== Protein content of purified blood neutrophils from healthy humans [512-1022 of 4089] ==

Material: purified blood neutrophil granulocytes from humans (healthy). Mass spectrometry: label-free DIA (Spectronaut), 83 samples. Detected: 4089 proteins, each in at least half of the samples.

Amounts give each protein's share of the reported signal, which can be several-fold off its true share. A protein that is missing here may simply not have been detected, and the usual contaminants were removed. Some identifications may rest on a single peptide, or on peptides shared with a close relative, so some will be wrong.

• PBK; 130 ppm
• CTSZ; 130 ppm
• RAB8B; 130 ppm
• AHCYL1; 130 ppm
• CD59; 130 ppm
• XRCC5; 130 ppm
• RPS4X; 130 ppm
• CD63; 130 ppm
• GGH; 130 ppm
• TAPBP; 130 ppm
• PSMB2; 130 ppm
• STRBP; 130 ppm
• ABRACL; 130 ppm
• DOCK3; 130 ppm
• FRMPD2; 130 ppm
• BCS1L; 130 ppm
• VNN2; 130 ppm
• FLII; 130 ppm
• OTOGL; 120 ppm
• EFTUD2; 120 ppm
• NHERF1; 120 ppm
• MAPK1; 120 ppm
• LSM3; 120 ppm
• TYMP; 120 ppm
• PLIN3; 120 ppm
• MFSD10; 120 ppm
• PSME2; 120 ppm
• DYNC1H1; 120 ppm
• PSME1; 120 ppm
• PLAC8; 120 ppm
• PRKDC; 120 ppm
• HLA-B; 120 ppm
• FLOT1; 120 ppm
• MYO1G; 120 ppm
• RBMX; 120 ppm
• SPOUT1; 120 ppm
• TPP1; 120 ppm
• DCTN2; 120 ppm
• RNF130; 120 ppm
• PRDX1; 120 ppm
• TNFAIP8; 120 ppm
• ARHGAP9; 120 ppm
• ATG7; 120 ppm
• DYNLL1; 120 ppm
• DBNL; 120 ppm
• DNAJC13; 120 ppm
• RALY; 110 ppm
• ZAP70; 110 ppm
• PSMD9; 110 ppm
• KCTD12; 110 ppm
• ARHGAP45; 110 ppm
• DEK; 110 ppm
• BID; 110 ppm
• UBE2V1; 110 ppm
• ATG3; 110 ppm
• NPC2; 110 ppm
• SYPL1; 110 ppm
• ATP2A3; 110 ppm
• YWHAG; 110 ppm
• VDAC3; 110 ppm
• ALDH3B1; 110 ppm
• TXNDC17; 110 ppm
• ATP6V1E1; 110 ppm
• CTSD; 110 ppm
• PRKCSH; 110 ppm
• NSF; 110 ppm
• MTHFD1; 110 ppm
• STK10; 110 ppm
• TMEM87A; 110 ppm
• IL18; 110 ppm
• TSPAN10; 110 ppm
• NT5C2; 110 ppm
• SLC25A3; 110 ppm
• UNC13D; 110 ppm
• SNW1; 110 ppm
• LAMTOR3; 110 ppm
• CFP; 110 ppm
• RAB31; 110 ppm
• NAPA; 110 ppm
• UBE2I; 110 ppm
• WAS; 110 ppm
• RPS25; 110 ppm
• ARCN1; 110 ppm
• ATP6V0C; 110 ppm
• ARL8A; 110 ppm
• HEBP2; 110 ppm
• RPL4; 110 ppm
• MAPK14; 110 ppm
• MYL1/MYL3; 110 ppm
• NUTF2; 110 ppm
• PTPRJ; 110 ppm
• NONO; 110 ppm
• ALDH16A1; 110 ppm
• ARF4; 100 ppm
• PSMC3; 100 ppm
• RPS2; 100 ppm
• SACM1L; 100 ppm
• ARPC3; 100 ppm
• KHSRP; 100 ppm
• IFITM2; 100 ppm
• MAP2K1; 100 ppm
• SEC11A; 100 ppm
• STIP1; 100 ppm
• ACLY; 100 ppm
• RAP2B; 100 ppm
• ACTN2; 100 ppm
• PSMA3; 100 ppm
• GNG5; 100 ppm
• ENPP3; 100 ppm
• ATP6V1B2; 100 ppm
• CBLB; 100 ppm
• TNNI3K; 100 ppm
• CA4; 100 ppm
• RPS5; 100 ppm
• SDCBP; 100 ppm
• RPS16; 100 ppm
• PAK2; 100 ppm
• COX4I1; 100 ppm
• ZFR; 100 ppm
• IFI35; 98 ppm
• SARNP; 98 ppm
• ELMO2; 98 ppm
• TMEM30A; 98 ppm
• SRI; 98 ppm
• BLVRA; 98 ppm
• PSMD11; 97 ppm
• ASCC2; 97 ppm
• SEPTIN7; 97 ppm
• CNIH4; 97 ppm
• SUB1; 96 ppm
• RAB5A; 96 ppm
• CCT6A; 96 ppm
• RPL6; 96 ppm
• ARAP1; 96 ppm
• CYTH2; 96 ppm
• TWF2; 95 ppm
• HADHA; 95 ppm
• CASP1; 95 ppm
• SARS1; 95 ppm
• FAU; 95 ppm
• APBB1IP; 95 ppm
• RPS15A; 94 ppm
• RNASET2; 94 ppm
• UEVLD; 94 ppm
• FRK; 94 ppm
• DEFA4; 94 ppm
• CCT2; 94 ppm
• PRCP; 94 ppm
• PSMA5; 93 ppm
• PABPC1; 93 ppm
• HNRNPLL; 93 ppm
• HSPE1; 93 ppm
• ARHGEF6; 93 ppm
• ST13; 92 ppm
• GRB2; 92 ppm
• SYK; 92 ppm
• B2M; 92 ppm
• ANP32B; 92 ppm
• EVI2B; 91 ppm
• PSMA7; 91 ppm
• CSK; 91 ppm
• ERO1A; 91 ppm
• RPS9; 91 ppm
• PLCG2; 91 ppm
• WDR97; 91 ppm
• PRPS1; 91 ppm
• RAB2A; 90 ppm
• ACAA1; 90 ppm
• LASP1; 90 ppm
• ATP6V1A; 89 ppm
• MME; 89 ppm
• RACK1; 89 ppm
• PLEK; 89 ppm
• RPL12; 89 ppm
• SOD2; 89 ppm
• UBE2V2; 89 ppm
• HNRNPUL2; 89 ppm
• PAK1; 89 ppm
• LSM7; 88 ppm
• U2AF2; 88 ppm
• DDOST; 88 ppm
• RPS18; 88 ppm
• GLOD4; 88 ppm
• ILF3; 88 ppm
• AP2A1; 88 ppm
• VPS4A; 88 ppm
• HK1; 88 ppm
• ADH7; 88 ppm
• ANP32E; 87 ppm
• SEPTIN11; 87 ppm
• H1-2; 87 ppm
• NIBAN1; 87 ppm
• ARHGDIA; 87 ppm
• SNRPGP15/SNRPG; 87 ppm
• HDGF; 87 ppm
• RPL13; 86 ppm
• ARHGEF1; 86 ppm
• KTN1; 86 ppm
• ILK; 85 ppm
• GRK2; 85 ppm
• FAH; 85 ppm
• LAMP1; 84 ppm
• ANPEP; 84 ppm
• RASSF2; 84 ppm
• RPS3A; 84 ppm
• DIAPH1; 84 ppm
• VKORC1; 84 ppm
• CD101; 84 ppm
• NCF1C; 83 ppm
• HNRNPF; 83 ppm
• MGST2; 83 ppm
• VAV1; 83 ppm
• SRSF7; 83 ppm
• RAD23B; 83 ppm
• RPLP2; 83 ppm
• SH3KBP1; 83 ppm
• PARVG; 82 ppm
• ME2; 82 ppm
• HEXA; 82 ppm
• FEN1; 81 ppm
• RGS19; 81 ppm
• CYB5R3; 81 ppm
• DHX9; 81 ppm
• PRIM2; 81 ppm
• CCT3; 81 ppm
• PA2G4; 81 ppm
• VAMP8; 81 ppm
• ZNF136; 80 ppm
• PDCD10; 80 ppm
• TMX1; 80 ppm
• SAR1B; 80 ppm
• PPP2R1A; 80 ppm
• PRAM1; 80 ppm
• GNAS; 80 ppm
• CYFIP1; 80 ppm
• RPS3; 79 ppm
• MOB1B/MOB1A; 79 ppm
• GNS; 79 ppm
• CREG1; 79 ppm
• NBEAL2; 79 ppm
• SRSF6; 79 ppm
• ADD1; 78 ppm
• LGALS1; 78 ppm
• IGLV2-11; 78 ppm
• DNMT1; 78 ppm
• AKR1A1; 78 ppm
• SCCPDH; 78 ppm
• SUMO2; 77 ppm
• PDCD6; 77 ppm
• ARRB2; 77 ppm
• RPSA; 77 ppm
• GIMAP8; 76 ppm
• GET3; 76 ppm
• OSBPL8; 76 ppm
• COPA; 76 ppm
• TCP1; 76 ppm
• XPO1; 75 ppm
• CHMP4B; 75 ppm
• RAB32; 75 ppm
• OLR1; 75 ppm
• BIN2; 75 ppm
• TOM1; 75 ppm
• OLA1; 75 ppm
• RANBP1; 74 ppm
• PSMB9; 74 ppm
• CR1; 74 ppm
• RPS7; 74 ppm
• ATP5PO; 74 ppm
• PDCD4; 74 ppm
• ILF2; 74 ppm
• WASF2; 74 ppm
• SFPQ; 73 ppm
• PTPA; 73 ppm
• ARF6; 73 ppm
• KRAS; 73 ppm
• FANCI; 73 ppm
• ATP5PB; 73 ppm
• ESD; 73 ppm
• HNRNPR; 73 ppm
• MYCN; 72 ppm
• MMP25; 72 ppm
• NGLY1; 72 ppm
• ATP8A1; 72 ppm
• VPS26A; 72 ppm
• CA10; 72 ppm
• PHB2; 71 ppm
• ACP1; 71 ppm
• AGL; 71 ppm
• DDX6; 71 ppm
• DNM1; 71 ppm
• PRSS57; 71 ppm
• FUBP1; 71 ppm
• COPG2; 70 ppm
• CNTNAP3B/CNTNAP3; 70 ppm
• CDCA7L; 70 ppm
• CAD; 70 ppm
• VPS29; 70 ppm
• TMA7; 70 ppm
• CHD4; 70 ppm
• HM13; 70 ppm
• RPS28; 70 ppm
• ARHGAP4; 69 ppm
• GNG2; 69 ppm
• SYNGR1; 69 ppm
• HNRNPU; 69 ppm
• PRKAR1A; 69 ppm
• RPL18; 69 ppm
• MCU; 69 ppm
• NCSTN; 69 ppm
• COX7A2; 68 ppm
• ACTR1A; 68 ppm
• OTUB1; 68 ppm
• CCDC102B; 68 ppm, detected in 79 of 83
• MPDU1; 68 ppm
• OSTC; 68 ppm
• CAND1; 67 ppm
• SNRPD3; 67 ppm
• APEH; 67 ppm
• PLEC; 67 ppm
• CD200R1; 67 ppm
• TMED10; 67 ppm
• RFLNB; 67 ppm
• DENND5B; 67 ppm
• CD93; 67 ppm
• CASP3; 66 ppm
• CAPZA2; 66 ppm
• SERPINA3; 66 ppm
• LYN; 66 ppm
• RAB11FIP1; 66 ppm
• GPSM3; 65 ppm
• STMN1; 65 ppm
• TBCA; 65 ppm
• CLTCL1; 65 ppm
• AFG2A; 65 ppm
• RBBP4; 65 ppm
• EIF6; 65 ppm
• NLRC4; 65 ppm
• CLEC12A; 65 ppm
• PTGES3; 64 ppm
• HSDL2; 64 ppm
• RPS12; 64 ppm
• RGS14; 64 ppm
• PCDHGA10; 64 ppm
• SNRPD2; 64 ppm
• TMCO1; 64 ppm
• THEMIS2; 64 ppm
• DERL1; 64 ppm
• OSCAR; 64 ppm
• PSMA6; 64 ppm
• PTBP1; 63 ppm
• CHMP1B; 63 ppm
• SLK; 63 ppm
• COPZ1; 63 ppm
• DDX3X; 63 ppm
• SULT1A3/SULT1A4; 63 ppm
• PREX1; 63 ppm
• APOA1; 63 ppm
• HNRNPA1L2; 62 ppm
• PLSCR1; 62 ppm
• UFM1; 62 ppm
• TBXAS1; 62 ppm
• SEPTIN9; 62 ppm
• TUFM; 62 ppm
• SNX27; 62 ppm
• PLCB2; 62 ppm
• FCGR2A; 61 ppm
• LRRK2; 61 ppm
• COPB2; 61 ppm
• SCP2; 61 ppm
• RAB5C; 61 ppm
• PLEKHO2; 61 ppm
• GDI1; 61 ppm
• GALNS; 61 ppm
• RPS13; 61 ppm
• PLPBP; 61 ppm
• IDUA; 61 ppm
• LCP2; 60 ppm
• ATIC; 60 ppm
• BAX; 60 ppm
• RAP1A; 60 ppm
• VIPAS39; 60 ppm
• ARMCX2; 60 ppm
• AP1B1; 60 ppm
• SNRPF; 59 ppm
• RSU1; 59 ppm
• ENO2; 59 ppm
• LAMTOR2; 59 ppm
• TOR1AIP1; 59 ppm
• RAB6A; 59 ppm
• CLTA; 59 ppm
• PSMA2; 59 ppm
• RAB18; 59 ppm
• APOBR; 59 ppm
• SYTL1; 58 ppm
• PFKM; 58 ppm
• ADAM10; 58 ppm
• FPR1; 58 ppm
• DPP3; 58 ppm
• NADK; 58 ppm
• SIKE1; 58 ppm
• GIMAP4; 58 ppm
• SRGN; 58 ppm
• PPA1; 57 ppm
• LST1; 57 ppm
• TRIM21; 57 ppm
• PPM1F; 57 ppm
• GNAI3; 57 ppm
• CBL; 57 ppm
• ACSL5; 57 ppm
• PPP2R2A; 57 ppm
• AP1S2; 57 ppm
• SNRNP70; 57 ppm
• PPP3CA; 57 ppm
• ABI1; 57 ppm
• PHB1; 57 ppm
• LRG1; 57 ppm
• RTRAF; 57 ppm
• PGM2; 56 ppm
• SMCHD1; 56 ppm
• CTSA; 56 ppm
• RPLP0; 56 ppm
• VNN1; 56 ppm
• MT-ND1; 56 ppm
• SNX20; 56 ppm
• PI4KB; 56 ppm
• RPL7; 56 ppm
• GSTM1; 56 ppm
• CYCS; 56 ppm
• RPL24; 55 ppm
• TTLL12; 55 ppm
• RPL8; 55 ppm
• SLC25A24; 55 ppm
• TNFAIP2; 55 ppm
• WARS1; 55 ppm
• PSMB4; 55 ppm
• MBOAT7; 55 ppm
• RPA3; 55 ppm
• RPL10A; 55 ppm
• VDAC1; 55 ppm
• GNG10; 55 ppm
• COL13A1; 55 ppm
• VAPA; 54 ppm
• SMAP2; 54 ppm
• AGK; 54 ppm
• CYSTM1; 54 ppm
• CTBS; 54 ppm
• TRIM37; 54 ppm
• SORL1; 54 ppm
• PPP3CB; 54 ppm
• GNL2; 54 ppm
• NANS; 53 ppm
• HNRNPAB; 53 ppm
• UBE2D1/UBE2D4; 53 ppm
• SELL; 53 ppm
• PRKCB; 53 ppm
• MICAL1; 53 ppm
• PSMC6; 53 ppm
• EWSR1; 53 ppm
• COPB1; 53 ppm
• HDHD2; 53 ppm
• ANKRD22; 53 ppm
• FUCA1; 53 ppm
• TF; 53 ppm
• TUBB4A; 53 ppm
• TMSB4X; 53 ppm
• RPS6KA2; 53 ppm
• HVCN1; 53 ppm
• CORO1B; 52 ppm
• RPIA; 52 ppm
• IGHG2; 52 ppm
• RPLP1; 52 ppm
• PDIA4; 52 ppm
• MAP2K3; 52 ppm
• FKBP2; 52 ppm
• PSMD14; 52 ppm
• WASHC5; 52 ppm
• NDUFA4; 52 ppm
• TLR2; 51 ppm
• IMPA1; 51 ppm
• PPP1R12A; 51 ppm
• TKFC; 51 ppm
• ACAP1; 51 ppm
• RNASEH2C; 51 ppm
• CYP26A1; 51 ppm
• RAB5B; 51 ppm
• PTTG1IP; 51 ppm
• MLX; 51 ppm
• AP2B1; 51 ppm
• SRXN1; 51 ppm
• UFC1; 51 ppm
• PTK2B; 51 ppm
• PDS5A; 51 ppm
• PPP2R5A; 51 ppm
• FES; 50 ppm
• GSS; 50 ppm
• YWHAQ; 50 ppm
• ROCK1; 50 ppm
• PSMD8; 50 ppm
• EIF2AK2; 50 ppm
• ADK; 50 ppm
• GMIP; 50 ppm
• CACNA1G; 50 ppm
• AGTPBP1; 50 ppm
• ANKRD13D; 50 ppm
• PSMB8; 50 ppm
• FGD3; 50 ppm
• STAT5B; 50 ppm
• IL16; 50 ppm
• PRKACB; 50 ppm
• ARPC5L; 50 ppm
• TRAPPC3; 50 ppm